# Homo sapiens SPSB3 (SPRY domain-containing SOCS box protein 3)

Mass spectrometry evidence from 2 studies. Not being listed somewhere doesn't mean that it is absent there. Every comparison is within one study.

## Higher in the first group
  H9 human embryonic stem cells differentiating into induced neurons by NGN2 induction | day 4 vs day 0 of neuronal differentiation | 1.3x (n=2)
  H9 human embryonic stem cells differentiating into induced neurons by NGN2 induction | day 6 vs day 0 of neuronal differentiation | 1.5x (n=2)
  H9 human embryonic stem cells differentiating into induced neurons by NGN2 induction | day 10 vs day 0 of neuronal differentiation | 1.4x (n=2)
  H9 human embryonic stem cells differentiating into induced neurons by NGN2 induction | day 12 vs day 0 of neuronal differentiation | 1.6x (n=2)

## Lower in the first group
  human PaTu-8902 pancreatic cancer cells | 5 uM brequinar (7 days) vs DMSO | 1.7x (n=3)